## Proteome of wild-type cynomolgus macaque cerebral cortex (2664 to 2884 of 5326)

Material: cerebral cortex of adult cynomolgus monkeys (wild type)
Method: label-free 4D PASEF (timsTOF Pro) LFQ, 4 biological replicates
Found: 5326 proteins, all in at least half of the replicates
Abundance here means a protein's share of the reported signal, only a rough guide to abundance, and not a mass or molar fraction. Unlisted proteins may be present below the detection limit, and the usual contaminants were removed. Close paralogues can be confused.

rank,gene_name,protein_id,protein_name,amount (ppm),detected_in
2664,ECI1,A0A2K5TTI7,Enoyl-CoA delta isomerase 1,22,4/4
2665,SMS,A0A2K5U1T0,Spermine synthase,22,4/4
2666,EGM_16141,G7P945,Tyrosine-protein kinase,22,4/4
2667,WDR77,A0A2K5UNI3,WD repeat domain 77,22,4/4
2668,LSM12,A0A2K5UVD9,LSM12 homolog,22,4/4
2669,HSPA12B,A0A7N9CXA0,Heat shock protein family A (Hsp70) member 12B,22,4/4
2670,UCHL5,A0A2K5U3U3,ubiquitinyl hydrolase 1,22,4/4
2671,EGM_16923,A0A2K5VRT6,Glutaredoxin domain-containing protein,22,4/4
2672,TSNAX,Q4R599,Translin-associated protein X,22,4/4
2673,CSMD2,A0A2K5VG73,CUB and Sushi multiple domains 2,22,4/4
2674,EGM_01090,G7NTU4,Protein S100,22,4/4
2675,ADIRF,G7PEV6,Adipogenesis regulatory factor,22,4/4
2676,EGM_17420,A0A2K5WMN8,cAMP-dependent protein kinase inhibitor,21,4/4
2677,AACS,Q9N0E1,Acetoacetyl-CoA synthetase,21,4/4
2678,SEC61B,A0A2K5TY58,Protein transport protein Sec61 subunit beta,21,3/4
2679,EGM_20180,G8F403,protein disulfide-isomerase,21,4/4
2680,EGM_09852,G7PXV7,Cleft lip and palate transmembrane protein 1,21,4/4
2681,ATXN2,A0A2K5X811,Ataxin 2,21,4/4
2682,NOVA2,A0A2K5VHB0,NOVA alternative splicing regulator 2,21,4/4
2683,EGM_00861,A0A2K5UF68,RRM domain-containing protein,21,4/4
2684,EGM_03833,G7PJ53,Malectin domain-containing protein,21,4/4
2685,EGM_04312,I7G6D8,Metallo-beta-lactamase domain-containing protein,21,4/4
2686,GPSM1,A0A2K5TLR9,G protein signaling modulator 1,21,4/4
2687,EGM_03835,A0A7N9DAV7,"Short-chain specific acyl-CoA dehydrogenase, mitochondrial",21,4/4
2688,TESC,A0A2K5WT25,Tescalcin,21,4/4
2689,TP53I3,A0A2K5UPG1,Tumor protein p53 inducible protein 3,21,4/4
2690,EGM_19008,A0A8J8XM55,ARM protein lost in epithelial cancers on chromosome X 3,21,4/4
2691,EGM_04388,G7PK88,E3 ubiquitin-protein ligase,21,4/4
2692,CRYZL1,A0A2K5WSA1,Crystallin zeta like 1,21,4/4
2693,EGM_13185,G7P4C6,phenylalanine--tRNA ligase,21,4/4
2694,A0A2K5UVL4,A0A2K5UVL4,Amyloid beta A4 protein-binding family A member 1,21,4/4
2695,ERMP1,A0A2K5UDW2,Endoplasmic reticulum metallopeptidase 1,21,4/4
2696,ZFYVE21,A0A2K5VE69,Zinc finger FYVE-type containing 21,21,4/4
2697,SERINC1,G7P394,Serine incorporator 1,21,4/4
2698,VPS33A,A0A2K5UHN7,VPS33A core subunit of CORVET and HOPS complexes,21,4/4
2699,SLC16A1,G7NW70,Monocarboxylate transporter 1,21,4/4
2700,EGM_14704,A0A2K5TYA5,Histone-lysine N-methyltransferase SETD7,21,4/4
2701,EGM_12629,G7P0F7,peptidylprolyl isomerase,21,4/4
2702,G7PM83,G7PM83,Ubiquitin-ribosomal protein eS31 fusion protein,21,4/4
2703,EGM_08252,G7PT33,RING-type domain-containing protein,21,4/4
2704,MYG1,G7PHU7,MYG1 exonuclease,21,4/4
2705,CAV1,A0A2K5WT46,Caveolin,21,4/4
2706,TBC1D17,A0A2K5WPD4,TBC1 domain family member 17,21,4/4
2707,LMAN2,A0A7N9CG49,"Lectin, mannose binding 2",21,4/4
2708,EGM_05847,Q4R4I7,Dickkopf N-terminal cysteine-rich domain-containing protein,21,4/4
2709,G8F3G5,G8F3G5,CDGSH iron-sulfur domain-containing protein 2,21,4/4
2710,LRPAP1,A0A2K5WQF5,LDL receptor related protein associated protein 1,21,4/4
2711,SPTLC1,A0A2K5UML1,Serine palmitoyltransferase long chain base subunit 1,21,4/4
2712,SDHA,Q8HXW3,"Succinate dehydrogenase [ubiquinone] flavoprotein subunit, mitochondrial",21,4/4
2713,RIMBP2,A0A2K5VX65,RIMS binding protein 2,21,4/4
2714,ARHGAP12,Q9BE31,Rho GTPase-activating protein 12,20,4/4
2715,DHRS7,A0A2K5UUY5,Dehydrogenase/reductase 7,20,4/4
2716,PCDH7,A0A2K5U4A7,Protocadherin 7,20,4/4
2717,M6PR,G7PJR3,"Macaca fascicularis brain cDNA clone: QtrA-16513, similar to human mannose-6-phosphate receptor (cation dependent) (M6PR), mRNA, RefSeq: NM_002355.2",20,4/4
2718,PBLD,A0A2K5V9F8,Phenazine biosynthesis like protein domain containing,20,4/4
2719,GCDH,Q8HXX8,"Glutaryl-CoA dehydrogenase, mitochondrial",20,4/4
2720,AGT,A0A2K5UDY1,Angiotensinogen,20,4/4
2721,PREX1,A0A2K5X7G6,"Phosphatidylinositol-3,4,5-trisphosphate dependent Rac exchange factor 1",20,4/4
2722,RGN,Q2PFX5,Regucalcin,20,4/4
2723,PRTFDC1,A0A2K5WYI3,Hypoxanthine phosphoribosyltransferase,20,4/4
2724,EGM_20371,G8F4E7,Protein kinase domain-containing protein,20,4/4
2725,EGM_15974,G7PBG8,Tumor necrosis factor alpha-induced protein 8-like protein 3,20,4/4
2726,EGM_01629,G7NU02,Torsin-1A-interacting protein 1,20,4/4
2727,SPG7,A0A2K5U7L1,"SPG7 matrix AAA peptidase subunit, paraplegin",20,4/4
2728,GSTM1,Q9TSM5,Glutathione S-transferase Mu 1,20,4/4
2729,TGOLN2,A0A7N9D1C5,Trans-golgi network protein 2,20,4/4
2730,RMDN1,A0A7N9CGX0,Regulator of microtubule dynamics 1,20,4/4
2731,EGM_07679,A0A2K5VU74,UBC core domain-containing protein,20,4/4
2732,EGM_20044,A0A2K5VRC6,ABC1 atypical kinase-like domain-containing protein,20,4/4
2733,EGM_11878,A0A2K5TZX9,sphingomyelin phosphodiesterase,20,4/4
2734,IGSF1,A0A7N9CUJ2,Immunoglobulin superfamily member 1,20,4/4
2735,SLC38A3,G7NXT2,Solute carrier family 38 member 3,20,4/4
2736,EGM_07804,G7PUI6,Carbonic anhydrase,20,4/4
2737,RAB39A,A0A2K5VG96,"RAB39A, member RAS oncogene family",20,4/4
2738,EGM_11382,A0A2K5W9T3,Spt5 C-terminal domain-containing protein,20,4/4
2739,I7GPK0,I7GPK0,phosphoserine phosphatase,20,4/4
2740,CUL4A,A0A7N9CGV8,Cullin 4A,20,4/4
2741,VIPAS39,A0A2K5UD79,Spermatogenesis-defective protein 39 homolog,20,4/4
2742,PLEKHA5,A0A2K5VFG1,Pleckstrin homology domain containing A5,20,4/4
2743,EGM_15353,A0A2K5V8X1,Complex III assembly factor LYRM7,20,4/4
2744,RAC3,A0A7N9IHA5,Rac family small GTPase 3,20,4/4
2745,ABHD17B,A0A7N9CBL9,"Abhydrolase domain containing 17B, depalmitoylase",20,4/4
2746,ADCY5,A0A2K5W8U9,adenylate cyclase,20,4/4
2747,EGM_10303,G7NZP7,tRNA methyltransferase 10 homolog C,20,4/4
2748,BMPR2,A0A2K5V0T5,receptor protein serine/threonine kinase,20,4/4
2749,ITIH5,A0A2K5WMT1,Inter-alpha-trypsin inhibitor heavy chain 5,20,4/4
2750,PIK3R1,A0A2K5VTL2,Phosphatidylinositol 3-kinase regulatory subunit alpha,20,4/4
2751,UBA2,A0A2K5W3U5,Ubiquitin like modifier activating enzyme 2,20,4/4
2752,GFRA2,A0A7N9IGZ3,GDNF family receptor alpha-2,20,4/4
2753,TACC1,A0A7N9CKT7,Transforming acidic coiled-coil containing protein 1,20,4/4
2754,DDOST,A0A2K5WSD2,Dolichyl-diphosphooligosaccharide--protein glycosyltransferase 48 kDa subunit,20,4/4
2755,APOD,Q8SPI0,Apolipoprotein D,19,4/4
2756,ANXA6,A0A2K5W626,Annexin,19,4/4
2757,FAHD1,A0A2K5W4I2,Fumarylacetoacetate hydrolase domain containing 1,19,4/4
2758,RAB3B,A0A7N9DBJ3,Ras-related protein Rab-3,19,4/4
2759,NENF,A0A7N9CHC3,Neudesin neurotrophic factor,19,4/4
2760,BRAP,A0A2K5X0I4,BRCA1 associated protein,19,2/4
2761,NDUFAF3,G7NXV0,NADH dehydrogenase [ubiquinone] 1 alpha subcomplex assembly factor 3,19,4/4
2762,EGM_18102,A0A8J8XCH0,Core histone macro-H2A,19,4/4
2763,SPTBN2,A0A2K5W2X6,Spectrin beta chain,19,4/4
2764,CBARP,A0A2K5WE24,CACN subunit beta associated regulatory protein,19,4/4
2765,TRAPPC11,A0A7N9DBQ8,Trafficking protein particle complex subunit 11,19,4/4
2766,EGM_00281,A0A2K5X7F9,ER membrane protein complex subunit 1,19,4/4
2767,DDAH2,A0A2K5V9Q6,dimethylargininase,19,4/4
2768,EGM_17830,G7PEF5,Astroprincin,19,4/4
2769,COL1A2,A0A2K5VUJ7,Collagen type I alpha 2 chain,19,4/4
2770,MARCHF5,G7PDK0,Membrane associated ring-CH-type finger 5,19,4/4
2771,SRRT,A0A2K5VDY7,Arsenite-resistance protein 2,19,4/4
2772,CAPN5,A0A2K5VDC5,Calpain 5,19,4/4
2773,PEX11B,A0A7N9C9X6,Peroxisomal biogenesis factor 11 beta,19,4/4
2774,GFUS,A0A2K5VS94,GDP-L-fucose synthase,19,4/4
2775,HID1,A0A7N9C8E3,HID1 domain containing,19,4/4
2776,PIK3C3,A0A2K5WF49,Phosphatidylinositol 3-kinase catalytic subunit type 3,19,4/4
2777,ACIN1,A0A2K5VN28,Apoptotic chromatin condensation inducer 1,19,4/4
2778,EGM_00849,A0A8J8XS57,GCS light chain,19,4/4
2779,ILVBL,A0A2K5USF0,2-hydroxyacyl-CoA lyase 2,19,4/4
2780,P2RX7,A0A7N9CXC5,P2X purinoceptor,19,4/4
2781,ARL15,A0A7N9CAB4,ADP ribosylation factor like GTPase 15,19,4/4
2782,EGM_21056,G8F2H9,Vesicle transport through interaction with t-SNAREs homolog 1B,19,4/4
2783,COMMD9,A0A7N9ICK8,COMM domain containing 9,19,4/4
2784,EGM_18608,A0A7N9CR82,Eukaryotic translation initiation factor 4C,19,4/4
2785,A0A2K5VB67,A0A2K5VB67,Vacuolar fusion protein CCZ1 homolog,19,4/4
2786,SMG1,A0A7N9C7L2,non-specific serine/threonine protein kinase,19,3/4
2787,WDR41,A0A2K5TYC0,WD repeat domain 41,19,4/4
2788,TAOK2,A0A7N9D122,TAO kinase 2,19,4/4
2789,A0A2K5W6V8,A0A2K5W6V8,"Macaca fascicularis brain cDNA clone: QflA-20750, similar to human RALBP1 associated Eps domain containing 2 (REPS2), mRNA, RefSeq: NM_004726.1",19,4/4
2790,DCAF7,G7PV44,DDB1 and CUL4 associated factor 7,19,4/4
2791,PELO,A0A2K5X8U8,Protein pelota homolog,19,4/4
2792,EGM_12095,G7P043,Collagen alpha-1(VI) chain,19,4/4
2793,RNF170,A0A2K5UWH0,E3 ubiquitin-protein ligase RNF170,19,4/4
2794,GPCPD1,A0A2K5W5R1,Glycerophosphocholine phosphodiesterase 1,19,4/4
2795,MSTO1,Q4R681,Protein misato homolog 1,19,4/4
2796,SVOP,A0A2K5X1G9,SV2 related protein,19,4/4
2797,IDI1,A0A2K5UKD6,isopentenyl-diphosphate Delta-isomerase,19,4/4
2798,EGM_13967,A0A2K5WRC0,Costars family protein ABRACL,19,4/4
2799,Q2PFM3,Q2PFM3,Amyloid beta precursor protein binding family B member 1,19,4/4
2800,SERPINA3,A0A2K5VSD9,Serpin family A member 3,19,4/4
2801,PCSK2,A0A2K5WK34,Proprotein convertase subtilisin/kexin type 2,19,4/4
2802,DDHD2,G7PD72,DDHD domain containing 2,19,4/4
2803,EGM_06839,A0A2K5WFC8,SCP domain-containing protein,19,4/4
2804,EGM_12866,G7P2G6,PNPLA domain-containing protein,19,4/4
2805,DNAJC3,A0A2K5WGC3,DnaJ heat shock protein family (Hsp40) member C3,19,4/4
2806,VPS8,A0A2K5VNN8,VPS8 subunit of CORVET complex,19,4/4
2807,PFDN2,A0A2K5V9W8,Prefoldin subunit 2,19,4/4
2808,TRIM25,A0A2K5WDN3,Tripartite motif containing 25,19,4/4
2809,STX16,A0A7N9CCJ9,Syntaxin 16,19,4/4
2810,SPR,G7PMG9,Sepiapterin reductase,19,4/4
2811,VPS13D,A0A2K5VQP3,Vacuolar protein sorting 13 homolog D,19,4/4
2812,EGM_02844,G7PG72,SCO2 protein,19,4/4
2813,HNRNPAB,Q95KA9,Heterogeneous nuclear ribonucleoprotein A/B,19,4/4
2814,ITM2C,Q4R540,Integral membrane protein 2C,19,4/4
2815,POLR2H,G7NYZ5,"DNA-directed RNA polymerases I, II, and III subunit RPABC3",19,4/4
2816,TNS1,A0A2K5TQ34,Tensin 1,19,4/4
2817,MLST8,A0A2K5VVA9,Target of rapamycin complex subunit LST8,19,4/4
2818,PTBP1,A0A2K5U5V2,Polypyrimidine tract-binding protein 1,19,4/4
2819,AIDA,Q4R8C7,"Axin interactor, dorsalization-associated protein",19,4/4
2820,MACROD2,A0A2K5VKD3,Mono-ADP ribosylhydrolase 2,19,4/4
2821,EGM_07988,G7PUZ5,Anion exchange protein,19,4/4
2822,NTMT1,A0A2K5TZ61,N-terminal Xaa-Pro-Lys N-methyltransferase 1,19,4/4
2823,MRPS9,A0A7N9CEL8,Mitochondrial ribosomal protein S9,18,4/4
2824,PRRT3,A0A2K5WIJ0,Proline rich transmembrane protein 3,18,4/4
2825,PICK1,Q4R7Q5,PRKCA-binding protein,18,4/4
2826,EGM_07269,G7PT78,Zinc finger ZZ-type and EF-hand domain-containing protein 1,18,4/4
2827,COPS7B,A0A2K5WYD3,COP9 signalosome subunit 7B,18,4/4
2828,EGM_20007,G8F3K7,"PH, SEC7 and coiled-coil domain-containing protein 3",18,4/4
2829,PPFIA1,A0A2K5V6H0,PTPRF interacting protein alpha 1,18,4/4
2830,I7GET7,I7GET7,"Macaca fascicularis brain cDNA clone: QtrA-16957, similar to human high mobility group AT-hook 1 (HMGA1), transcriptvariant 1, mRNA, RefSeq: NM_145899.1",18,4/4
2831,ISOC2,Q4R826,Isochorismatase domain-containing protein 2,18,4/4
2832,A0A2K5X756,A0A2K5X756,RRM domain-containing protein,18,4/4
2833,EGM_07809,G7PUI9,Dehydrogenase/reductase SDR family member 11,18,4/4
2834,ZYG11A,A0A2K5VTA9,"Zyg-11 family member A, cell cycle regulator",18,4/4
2835,HCN1,A0A2K5UY80,Hyperpolarization activated cyclic nucleotide gated potassium channel 1,18,4/4
2836,ISOC1,A0A7N9CV59,Isochorismatase domain containing 1,18,4/4
2837,TPMT,G7P4I0,Thiopurine S-methyltransferase,18,4/4
2838,PIK3CA,G7NZ32,"phosphatidylinositol-4,5-bisphosphate 3-kinase",18,4/4
2839,CFAP36,A0A7N9CLT0,Cilia- and flagella-associated protein 36,18,4/4
2840,PITPNC1,A0A7N9IFV3,Phosphatidylinositol transfer protein cytoplasmic 1,18,4/4
2841,CMTM4,A0A2K5VHQ0,CKLF like MARVEL transmembrane domain containing 4,18,3/4
2842,SKIC3,A0A7N9IH26,Tetratricopeptide repeat domain 37,18,4/4
2843,EGM_15181,A0A2K5WDQ3,Arylsulfatase B,18,4/4
2844,MON2,A0A2K5X5T7,Protein MON2 homolog,18,4/4
2845,EGM_13426,G7P4M7,valine--tRNA ligase,18,4/4
2846,PIGS,A0A2K5VJ82,Phosphatidylinositol glycan anchor biosynthesis class S,18,4/4
2847,APIP,A0A2K5UVK2,Methylthioribulose-1-phosphate dehydratase,18,4/4
2848,CRABP1,A0A7N9D888,Cellular retinoic acid binding protein 1,18,4/4
2849,PIKFYVE,A0A7N9IGP0,1-phosphatidylinositol-3-phosphate 5-kinase,18,4/4
2850,SLC30A9,A0A2K5WAG1,"Proton-coupled zinc antiporter SLC30A9, mitochondrial",18,4/4
2851,MVD,A0A2K5X8J4,Diphosphomevalonate decarboxylase,18,4/4
2852,NQO2,A0A2K5VBH6,N-ribosyldihydronicotinamide:quinone reductase 2,18,4/4
2853,CPNE2,A0A7N9CK79,Copine 2,18,4/4
2854,MRPS30,A0A2K5W4T2,Mitochondrial ribosomal protein S30,18,4/4
2855,EGM_04893,G7PMF2,Protein FAM136A,18,4/4
2856,EDC4,A0A2K5UR53,Enhancer of mRNA-decapping protein 4,18,4/4
2857,TBC1D15,A0A2K5TKB4,TBC1 domain family member 15,18,4/4
2858,GTF2I,A0A2K5W8Q5,General transcription factor IIi,18,4/4
2859,NLGN4Y,A0A7N9IER4,Neuroligin 4 Y-linked,18,4/4
2860,EGM_12507,A0A2K5WK39,receptor protein-tyrosine kinase,18,4/4
2861,TBC1D9B,A0A2K5TLT2,TBC1 domain family member 9B,18,4/4
2862,EGM_01143,G7NUJ4,PBX homeobox interacting protein 1,18,4/4
2863,ITFG1,Q95KC8,T-cell immunomodulatory protein,18,4/4
2864,SYNM,A0A2K5U4W1,Synemin,18,4/4
2865,EGM_02321,A0A2K5WRK7,non-specific serine/threonine protein kinase,18,4/4
2866,MYDGF,A0A7N9CTW5,Myeloid derived growth factor,18,4/4
2867,TSC22D1,A0A805R5L2,TSC22 domain family member 1,18,4/4
2868,METTL7A,A0A2K5UWE0,Methyltransferase like 7A,18,4/4
2869,EGM_08009,G7PV13,Dephospho-CoA kinase domain-containing protein,18,4/4
2870,EGM_05158,A0A2K5UA36,WH2 domain-containing protein,18,4/4
2871,EIF5B,A0A7N9CXF7,Eukaryotic translation initiation factor 5B,18,4/4
2872,NT5C3B,A0A2K5U762,5-nucleotidase,18,4/4
2873,EGM_11445,G7Q0F5,195 kDa cornified envelope protein,18,4/4
2874,BPGM,Q4R6L7,Bisphosphoglycerate mutase,18,4/4
2875,U2SURP,A0A2K5UTZ2,U2 snRNP associated SURP domain containing,18,4/4
2876,LIMK1,G8F3C7,LIM domain kinase 1,18,4/4
2877,EGM_02534,G7PHF5,Aspartyl/asparaginy/proline hydroxylase domain-containing protein,18,4/4
2878,A0A2K5V2S5,A0A2K5V2S5,Uncharacterized protein,18,4/4
2879,ACSS3,A0A2K5U1S4,propionate--CoA ligase,18,4/4
2880,EGM_10470,G7NYT5,Sodium-and chloride-dependent GABA transporter 3,18,4/4
2881,EGM_02102,A0A2K5VXI8,Protein-glutamine gamma-glutamyltransferase 2,18,4/4
2882,SLC25A23,A0A2K5X467,Solute carrier family 25 member 23,18,4/4
2883,SNX9,A0A7N9DDL9,Sorting nexin,18,4/4
2884,A0A7N9DC80,A0A7N9DC80,"Macaca fascicularis brain cDNA clone: QbsB-10029, similar to human PFTAIRE protein kinase 1 (PFTK1), mRNA, RefSeq: NM_012395.2",18,4/4